# Negative-mode metabolites in Escherichia coli biofilms grown in CFA medium with 0.01% magnesium sulfate

Escherichia coli was grown for 72 h at 30 °C in colony-forming antigen (CFA) medium, a casamino acid and yeast extract broth used to raise mature biofilms. This is the lowest magnesium sulfate level in a series used to test how Mg2+ affects biofilm formation. Washed biofilm cells were pelleted and extracted with cold methanol and acetonitrile, then measured by targeted negative-ion LC-MS/MS for organic acids and phosphorylated intermediates.

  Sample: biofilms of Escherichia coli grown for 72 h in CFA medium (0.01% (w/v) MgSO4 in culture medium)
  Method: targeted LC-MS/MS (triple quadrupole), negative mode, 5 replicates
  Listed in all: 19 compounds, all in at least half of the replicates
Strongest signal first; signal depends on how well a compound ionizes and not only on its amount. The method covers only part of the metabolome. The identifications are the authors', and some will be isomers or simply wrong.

| rank | name |
| --- | --- |
| 1 | N-Acetylglutamic acid |
| 2 | Methylmalonic acid |
| 3 | Succinic acid |
| 4 | Citric acid |
| 5 | Isocitric acid |
| 6 | Glutaric acid |
| 7 | Fumaric acid |
| 8 | Phenyllactic acid |
| 9 | Malic acid |
| 10 | FAD |
| 11 | p-Hydroxyphenylpropionic acid |
| 12 | 4-Hydroxybenzoic acid |
| 13 | 3-Hydroxybenzoic acid |
| 14 | Glucose 6-phosphate |
| 15 | Azelaic acid |
| 16 | cis-Aconitic acid |
| 17 | Citramalic acid |
| 18 | Glycerol 2-phosphate |
| 19 | Sebacic acid |

Several tricarboxylic acid cycle intermediates rank high, among them succinate, citrate, isocitrate and fumarate. N-acetylglutamate, the first committed intermediate of arginine biosynthesis, has the strongest signal. Targeted triple-quadrupole responses differ between compounds, so ranks across different metabolites are only approximate.